Headspace volatiles of Curcuma aeruginosa rhizome from Indonesia

Curcuma aeruginosa, known as pink-and-blue ginger or temu hitam, is a turmeric relative whose rhizome is used in Indonesian traditional medicine. Thawed rhizome slices were warmed in sealed vials. The volatiles in the headspace were sampled by solid-phase microextraction and identified by gas chromatography–mass spectrometry.

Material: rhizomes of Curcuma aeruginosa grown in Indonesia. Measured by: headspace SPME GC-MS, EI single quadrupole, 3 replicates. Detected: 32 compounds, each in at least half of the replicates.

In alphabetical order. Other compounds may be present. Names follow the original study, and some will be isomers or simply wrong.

name,found_in
"2,7,7-Trimethylbicyclo[2.2.1]heptan-2-ol",2/3
2-Decanol,2/3
2-Decanone,3/3
2-Nonanone,3/3
2-Octanol,3/3
Alloaromadendrene,3/3
alpha-Guaiene,3/3
alpha-Pinene,3/3
alpha-Terpineol,3/3
beta-Bisabolene,2/3
beta-Farnesene,3/3
beta-Myrcene,3/3
beta-Pinene,3/3
Borneol,3/3
Camphene,3/3
Camphor,3/3
Caryophyllene,3/3
Copaene,3/3
Eucalyptol,3/3
Fenchol,2/3
Fenchone,2/3
gamma-Muurolene,3/3
Germacrene D,3/3
Isoborneol,3/3
Isoledene,3/3
Limonene,3/3
Pinocarvone,2/3
Sabinene hydrate,2/3
"Selina-3,7(11)-diene",3/3
Terpinolene,2/3
Thujone,3/3
"trans-p-Mentha-2,8-dienol",2/3

Besides the usual bicyclic monoterpenes (camphor, borneol, isoborneol, camphene, fenchone, eucalyptol), the list includes short methyl ketones and secondary alcohols, namely 2-nonanone, 2-decanone, 2-octanol and 2-decanol. Sesquiterpenes such as germacrene D, caryophyllene and beta-farnesene were also identified. These identifications rest on spectral library matching, so closely related sesquiterpene isomers may be misassigned.